MCD4 (GPI ethanolamine phosphate transferase 1) in Saccharomyces cerevisiae [P36051]

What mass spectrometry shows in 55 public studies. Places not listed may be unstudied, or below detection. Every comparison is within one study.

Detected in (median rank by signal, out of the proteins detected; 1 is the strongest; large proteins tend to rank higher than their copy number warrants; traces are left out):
cultured cells [#1700 of 3500 (47 studies, middle half 1300 to 2000)]
meiotic cells [#1700 of 2600 (1 study)]

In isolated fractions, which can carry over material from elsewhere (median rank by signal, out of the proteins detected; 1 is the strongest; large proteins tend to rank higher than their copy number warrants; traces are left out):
cultured cells, ER membranes, Rtn1 immunoisolation [#110 of 1600 (1 study)]
cultured cells, vacuolar membrane [#260 of 2600 (1 study)]
cultured cells, ER membranes, Elo3 immunoisolation [#240 of 2100 (1 study)]
cultured cells, carbonate-washed membranes [#440 of 2900 (1 study)]
cultured cells, 6,000 g pellet [#770 of 4000 (1 study)]
cultured cells, vacuoles [#600 of 2100 (1 study)]
cultured cells, 3,000 g pellet [#1000 of 3900 (1 study)]
cultured cells, crude membranes [#1000 of 3500 (1 study)]
cultured cells, 1,000 g pellet [#1200 of 3900 (1 study)]

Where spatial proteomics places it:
endoplasmic reticulum [yeast cells]

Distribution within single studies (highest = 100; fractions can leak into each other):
fractions of cultured cells: ER membranes, Rtn1 immunoisolation 100, carbonate-washed membranes 16, crude membranes 7, whole 3
fractions of cultured cells: 6,000 g pellet 100, 3,000 g pellet 85, 1,000 g pellet 67, 12,000 g pellet 47, down to 78,000 g pellet 1

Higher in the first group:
wild-type Saccharomyces cerevisiae cells grown in SCD medium | tunicamycin (4 h) vs untreated | 8.9-fold (n=4)
wild-type Saccharomyces cerevisiae cells grown in SCD medium | tunicamycin (2 h) vs untreated | 3.1-fold (n=4)
wild-type Saccharomyces cerevisiae cells grown in SCD medium | rpn4 deletion vs wild type, both untreated | 1.7-fold (n=4)
wild-type Saccharomyces cerevisiae cells grown in SCD medium | tunicamycin (4 h) vs untreated, in rpn4 deletion cells | 4.4-fold (n=4)
Saccharomyces cerevisiae chemostat cultures at dilution rate 0.2 per hour | nitrogen limitation (C/N 50) vs carbon limitation | 1.4-fold (n=2)
Saccharomyces cerevisiae cells | 37 °C for 60 min vs 25 °C, Hsf1-depleted Msn2/4-deleted cells | 2.9-fold (n=3)
Saccharomyces cerevisiae cells | Hsf1 depletion with Msn2/Msn4 deletion vs wild type, at 37 °C for 60 min | 2.6-fold (n=3)
Saccharomyces cerevisiae anchor-away strain cells | Hsf1 depletion with Msn2/Msn4 deletion vs control strain, at 37 °C for 30 min | 1.6-fold (n=3)
whole-cell homogenate of Saccharomyces cerevisiae (strain SSY122) cells grown in SCD medium | 8 mM DTT (2 h) vs untreated | 5.4-fold (n=3)
whole-cell homogenate of Saccharomyces cerevisiae (strain SSY122) cells grown in SCD medium | 2 ug/ml tunicamycin (3 h) vs untreated | 7.1-fold (n=3)
haploid Saccharomyces cerevisiae cells grown in SCD medium | prior heat shock vs no heat shock, 1 h glucose starvation with antimycin A | 1.9-fold (n=4)

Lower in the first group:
Saccharomyces cerevisiae cells | UPF3 deletion vs wild type | 1.8-fold (n=4)
whole cells of Saccharomyces cerevisiae strain BY4741 | oleate vs glucose as carbon source | 1.6-fold (n=4)

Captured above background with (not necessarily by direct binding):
anti-ALFA pull-downs from Saccharomyces cerevisiae cells | ALFA-tagged Lcb1 pull-down vs untagged control pull-down | 5-fold (n=3)

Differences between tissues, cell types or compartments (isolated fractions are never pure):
Saccharomyces cerevisiae cells expressing Elo3 bait grown in SCD complete medium | Elo3-isolated ER membranes vs whole cell lysate | 57-fold higher (n=3)
Saccharomyces cerevisiae cells expressing Rtn1 bait grown in SCD complete medium | Rtn1-isolated ER membranes vs whole cell lysate | 50-fold higher (n=3)